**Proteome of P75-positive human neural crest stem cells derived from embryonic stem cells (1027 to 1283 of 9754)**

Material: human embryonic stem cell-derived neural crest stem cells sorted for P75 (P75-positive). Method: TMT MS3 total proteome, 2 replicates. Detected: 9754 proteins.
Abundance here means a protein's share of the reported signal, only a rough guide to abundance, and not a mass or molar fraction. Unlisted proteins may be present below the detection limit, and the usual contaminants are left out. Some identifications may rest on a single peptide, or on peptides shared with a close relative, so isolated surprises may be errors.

Gene	Name	Share (ppm)
ROCK1	Rho-associated protein kinase 1	250
DNAJB11	DnaJ homolog subfamily B member 11	250
RABGAP1	Rab GTPase-activating protein 1	250
NSDHL	Sterol-4-alpha-carboxylate 3-dehydrogenase, decarboxylating	250
CFDP1	Craniofacial development protein 1	250
OTUB1	Ubiquitin thioesterase OTUB1	250
PSMC5	26S proteasome regulatory subunit 8	250
SEPTIN4	Septin-4	250
ATP6V1B2	V-type proton ATPase subunit B, brain isoform	250
YWHAH	14-3-3 protein eta	250
PCYOX1	Prenylcysteine oxidase 1	250
RUVBL2	RuvB-like 2	250
UBA3	NEDD8-activating enzyme E1 catalytic subunit	250
CTNNA2	Catenin alpha-2	250
NAE1	NEDD8-activating enzyme E1 regulatory subunit	250
PSMC1	26S proteasome regulatory subunit 4	250
BSG	Basigin	250
SCAF4	SR-related and CTD-associated factor 4	250
PHB1	Prohibitin 1	240
ARHGEF40	Rho guanine nucleotide exchange factor 40	240
RPL19	Large ribosomal subunit protein eL19	240
RPN2	Dolichyl-diphosphooligosaccharide--protein glycosyltransferase subunit 2	240
THOC5	THO complex subunit 5	240
IKBIP	Inhibitor of nuclear factor kappa-B kinase-interacting protein	240
KIF5A	Kinesin heavy chain isoform 5A	240
S100A13	Protein S100-A13	240
CHD7	Chromodomain-helicase-DNA-binding protein 7	240
GPX8	Probable glutathione peroxidase 8	240
ATXN2L	Ataxin-2-like protein	240
TEX10	Testis-expressed protein 10	240
ZC3H18	Zinc finger CCCH domain-containing protein 18	240
ARPC1A	Actin-related protein 2/3 complex subunit 1A	240
PPT1	Palmitoyl-protein thioesterase 1	240
FKBP8	Peptidyl-prolyl cis-trans isomerase FKBP8	240
COX4I1	Cytochrome c oxidase subunit 4 isoform 1, mitochondrial	240
CNTN1	Contactin-1	240
NUP37	Nucleoporin Nup37	240
UTP20	Small subunit processome component 20 homolog	240
ETFA	Electron transfer flavoprotein subunit alpha, mitochondrial	240
HAT1	Histone acetyltransferase type B catalytic subunit	240
WASHC2A	WASH complex subunit 2A	240
JUP	Junction plakoglobin	240
FXR1	RNA-binding protein FXR1	240
EIF3G	Eukaryotic translation initiation factor 3 subunit G	240
KRT18	Keratin, type I cytoskeletal 18	240
ITGA6	Integrin alpha-6	240
ARID1A	AT-rich interactive domain-containing protein 1A	240
RBM12B	RNA-binding protein 12B	240
NACA	Nascent polypeptide-associated complex subunit alpha, muscle-specific form	240
XRCC1	DNA repair protein XRCC1	240
CHD3	Chromodomain-helicase-DNA-binding protein 3	240
MAP2K2	Dual specificity mitogen-activated protein kinase kinase 2	240
ACTR1B	Beta-centractin	240
OGDH	2-oxoglutarate dehydrogenase complex component E1	240
GALNT2	Polypeptide N-acetylgalactosaminyltransferase 2	240
VPS29	Vacuolar protein sorting-associated protein 29	240
RPS20	Small ribosomal subunit protein uS10	240
RPL37A	Large ribosomal subunit protein eL43	240
RAB7A	Ras-related protein Rab-7a	240
KIF11	Kinesin-like protein KIF11	240
PRPF3	U4/U6 small nuclear ribonucleoprotein Prp3	240
EPB41L5	Band 4.1-like protein 5	240
PHIP	PH-interacting protein	240
UBE2V1	Ubiquitin-conjugating enzyme E2 variant 1	240
FNBP1L	Formin-binding protein 1-like	240
NUCKS1	Nuclear ubiquitous casein and cyclin-dependent kinase substrate 1	240
GGH	Gamma-glutamyl hydrolase	240
PSME3	Proteasome activator complex subunit 3	240
GSTO1	Glutathione S-transferase omega-1	240
ZNF512	Zinc finger protein 512	240
RFC1	Replication factor C subunit 1	240
NDUFS1	NADH-ubiquinone oxidoreductase 75 kDa subunit, mitochondrial	240
CBX3	Chromobox protein homolog 3	240
NAT10	RNA cytidine acetyltransferase	240
PSMA2	Proteasome subunit alpha type-2	240
RBBP6	E3 ubiquitin-protein ligase RBBP6	240
FLOT1	Flotillin-1	240
RRP12	RRP12-like protein	240
PCBP1	Poly(rC)-binding protein 1	240
CHD2	Chromodomain-helicase-DNA-binding protein 2	240
GOLGA3	Golgin subfamily A member 3	240
GAPVD1	GTPase-activating protein and VPS9 domain-containing protein 1	240
SUCLG1	Succinate--CoA ligase [ADP/GDP-forming] subunit alpha, mitochondrial	240
DCAF7	DDB1- and CUL4-associated factor 7	240
RNH1	Ribonuclease inhibitor	240
DDX6	Probable ATP-dependent RNA helicase DDX6	240
USP48	Ubiquitin carboxyl-terminal hydrolase 48	240
PHB2	Prohibitin-2	240
LONP1	Lon protease homolog, mitochondrial	240
NUDT21	Cleavage and polyadenylation specificity factor subunit 5	240
LRRC59	Leucine-rich repeat-containing protein 59	240
RPL17	Large ribosomal subunit protein uL22	240
AFDN	Afadin	230
YBX1	Y-box-binding protein 1	230
GOLGA2	Golgin subfamily A member 2	230
TRA2B	Transformer-2 protein homolog beta	230
NAA50	N-alpha-acetyltransferase 50	230
USP39	Ubiquitin carboxyl-terminal hydrolase 39	230
DHX30	ATP-dependent RNA helicase DHX30	230
PRPF19	Pre-mRNA-processing factor 19	230
CNPY3	Protein canopy homolog 3	230
UFL1	E3 UFM1-protein ligase 1	230
MTREX	Exosome RNA helicase MTR4	230
UTP11	Probable U3 small nucleolar RNA-associated protein 11	230
TTN	Titin	230
FBL	rRNA 2'-O-methyltransferase fibrillarin	230
PPA1	Inorganic pyrophosphatase	230
FKBP9	Peptidyl-prolyl cis-trans isomerase FKBP9	230
CNP	2',3'-cyclic-nucleotide 3'-phosphodiesterase	230
ATAD3B	ATPase family AAA domain-containing protein 3B	230
ATXN10	Ataxin-10	230
IDE	Insulin-degrading enzyme	230
DSTN	Destrin	230
FEN1	Flap endonuclease 1	230
HEXA	Beta-hexosaminidase subunit alpha	230
OSBP	Oxysterol-binding protein 1	230
NIFK	MKI67 FHA domain-interacting nucleolar phosphoprotein	230
CPNE3	Copine-3	230
AS3MT	Arsenite methyltransferase	230
CTR9	RNA polymerase-associated protein CTR9 homolog	230
ALDH1B1	Aldehyde dehydrogenase X, mitochondrial	230
ZFR	Zinc finger RNA-binding protein	230
PARVA	Alpha-parvin	230
ZNF462	Zinc finger protein 462	230
SREK1	Splicing regulatory glutamine/lysine-rich protein 1	230
CSTF3	Cleavage stimulation factor subunit 3	230
PLXNB2	Plexin-B2	230
PSMD5	26S proteasome non-ATPase regulatory subunit 5	230
VPS26A	Vacuolar protein sorting-associated protein 26A	230
RNF214	RING finger protein 214	230
EXOC4	Exocyst complex component 4	230
RPS25	Small ribosomal subunit protein eS25	230
PLOD3	Multifunctional procollagen lysine hydroxylase and glycosyltransferase LH3	230
GPX4	Phospholipid hydroperoxide glutathione peroxidase GPX4	230
MGST1	Microsomal glutathione S-transferase 1	230
RHOC	Rho-related GTP-binding protein RhoC	230
MDC1	Mediator of DNA damage checkpoint protein 1	230
ATP5F1C	ATP synthase F(1) complex subunit gamma, mitochondrial	230
IST1	IST1 homolog	230
HIBCH	3-hydroxyisobutyryl-CoA hydrolase, mitochondrial	230
NAP1L1	Nucleosome assembly protein 1-like 1	230
PITPNB	Phosphatidylinositol transfer protein beta isoform	230
UBR5	E3 ubiquitin-protein ligase UBR5	230
NOC3L	Nucleolar complex protein 3 homolog	230
SEC16A	Protein transport protein Sec16A	230
PSMC6	26S proteasome regulatory subunit 10B	230
H1-4	Histone H1.4	230
SPART	Spartin	230
UBE3A	Ubiquitin-protein ligase E3A	230
PTPN1	Tyrosine-protein phosphatase non-receptor type 1	230
PTPN11	Tyrosine-protein phosphatase non-receptor type 11	230
RBM17	Splicing factor 45	230
GLO1	Lactoylglutathione lyase	230
ME2	NAD-dependent malic enzyme, mitochondrial	230
ELOB	Elongin-B	220
ACAT1	Acetyl-CoA acetyltransferase, mitochondrial	220
SKIC2	Superkiller complex protein 2	220
SART1	U4/U6.U5 tri-snRNP-associated protein 1	220
GAP43	Neuromodulin	220
CHORDC1	Cysteine and histidine-rich domain-containing protein 1	220
EWSR1	RNA-binding protein EWS	220
PNPT1	Polyribonucleotide nucleotidyltransferase 1, mitochondrial	220
CDH2	Cadherin-2	220
RPL11	Large ribosomal subunit protein uL5	220
UPF3B	Regulator of nonsense transcripts 3B	220
THOC1	THO complex subunit 1	220
PAPOLA	Poly(A) polymerase alpha	220
UTP14A	U3 small nucleolar RNA-associated protein 14 homolog A	220
NDUFA4	Cytochrome c oxidase subunit NDUFA4	220
ALDH16A1	Aldehyde dehydrogenase family 16 member A1	220
PRKAR2A	cAMP-dependent protein kinase type II-alpha regulatory subunit	220
CYRIB	CYFIP-related Rac1 interactor B	220
PUDP	Pseudouridine-5'-phosphatase	220
LUC7L2	Putative RNA-binding protein Luc7-like 2	220
DDX41	Probable ATP-dependent RNA helicase DDX41	220
CAVIN1	Caveolae-associated protein 1	220
ALDH9A1	4-trimethylaminobutyraldehyde dehydrogenase	220
USP10	Ubiquitin carboxyl-terminal hydrolase 10	220
PIK3C2A	Phosphatidylinositol 4-phosphate 3-kinase C2 domain-containing subunit alpha	220
ALDH2	Aldehyde dehydrogenase, mitochondrial	220
VRK1	Serine/threonine-protein kinase VRK1	220
PACSIN2	Protein kinase C and casein kinase substrate in neurons protein 2	220
NUP107	Nuclear pore complex protein Nup107	220
DBNL	Drebrin-like protein	220
FUBP3	Far upstream element-binding protein 3	220
TIAL1	Nucleolysin TIAR	220
PLD3	5'-3' exonuclease PLD3	220
AHCTF1	Protein ELYS	220
SEC61A1	Protein transport protein Sec61 subunit alpha isoform 1	220
TLE4	Transducin-like enhancer protein 4	220
ZNF280C	Zinc finger protein 280C	220
HADH	Hydroxyacyl-coenzyme A dehydrogenase, mitochondrial	220
GPS1	COP9 signalosome complex subunit 1	220
RPL38	Large ribosomal subunit protein eL38	220
GNL3	Guanine nucleotide-binding protein-like 3	220
TWF1	Twinfilin-1	220
TXNL1	Thioredoxin-like protein 1	220
EHD1	EH domain-containing protein 1	220
CUL4A	Cullin-4A	220
CAPN2	Calpain-2 catalytic subunit	220
PRPF4	U4/U6 small nuclear ribonucleoprotein Prp4	220
TPD52L2	Tumor protein D54	220
ATP2B4	Plasma membrane calcium-transporting ATPase 4	220
CLIP1	CAP-Gly domain-containing linker protein 1	220
MAPKAPK2	MAP kinase-activated protein kinase 2	220
SPECC1L	Cytospin-A	220
TRIM33	E3 ubiquitin-protein ligase TRIM33	220
PHLDB1	Pleckstrin homology-like domain family B member 1	220
CCDC25	Coiled-coil domain-containing protein 25	220
PPIG	Peptidyl-prolyl cis-trans isomerase G	220
TARDBP	TAR DNA-binding protein 43	220
ARF1	ADP-ribosylation factor 1	220
U2AF2	Splicing factor U2AF 65 kDa subunit	220
CUL5	Cullin-5	220
VDAC2	Non-selective voltage-gated ion channel VDAC2	220
CHAMP1	Chromosome alignment-maintaining phosphoprotein 1	220
CORO7	Coronin-7	220
ARPC4	Actin-related protein 2/3 complex subunit 4	220
NCAPG	Condensin complex subunit 3	220
RANBP3	Ran-binding protein 3	220
PALS2	Protein PALS2	220
PICALM	Phosphatidylinositol-binding clathrin assembly protein	220
RBM15	RNA-binding protein 15	220
IMPA1	Inositol monophosphatase 1	220
RPS27L	Ribosomal protein eS27-like	220
KIF2A	Kinesin-like protein KIF2A	220
RPS6KA2	Ribosomal protein S6 kinase alpha-2	210
PFDN1	Prefoldin subunit 1	210
P4HA2	Prolyl 4-hydroxylase subunit alpha-2	210
UQCRFS1	Cytochrome b-c1 complex subunit Rieske, mitochondrial	210
ARMT1	Damage-control phosphatase ARMT1	210
SNX12	Sorting nexin-12	210
CCDC124	Coiled-coil domain-containing protein 124	210
ATXN2	Ataxin-2	210
HSPG2	Basement membrane-specific heparan sulfate proteoglycan core protein	210
LRBA	Lipopolysaccharide-responsive and beige-like anchor protein	210
EIF3I	Eukaryotic translation initiation factor 3 subunit I	210
SF3B5	Splicing factor 3B subunit 5	210
ATP2B1	Plasma membrane calcium-transporting ATPase 1	210
PTPA	Serine/threonine-protein phosphatase 2A activator	210
RPL22	Large ribosomal subunit protein eL22	210
ZRANB2	Zinc finger Ran-binding domain-containing protein 2	210
HOOK3	Protein Hook homolog 3	210
ZMYM4	Zinc finger MYM-type protein 4	210
IARS2	Isoleucine--tRNA ligase, mitochondrial	210
EPS15	Epidermal growth factor receptor substrate 15	210
PPP1R10	Serine/threonine-protein phosphatase 1 regulatory subunit 10	210
KNTC1	Kinetochore-associated protein 1	210
C3	Complement C3	210
ZC3H11A	Zinc finger CCCH domain-containing protein 11A	210
NSUN2	RNA cytosine C(5)-methyltransferase NSUN2	210
PRPF31	U4/U6 small nuclear ribonucleoprotein Prp31	210
EPHA7	Ephrin type-A receptor 7	210
HK2	Hexokinase-2	210
PRRC1	Protein PRRC1	210
PPP2CB	Serine/threonine-protein phosphatase 2A catalytic subunit beta isoform	210
ZW10	Centromere/kinetochore protein zw10 homolog	210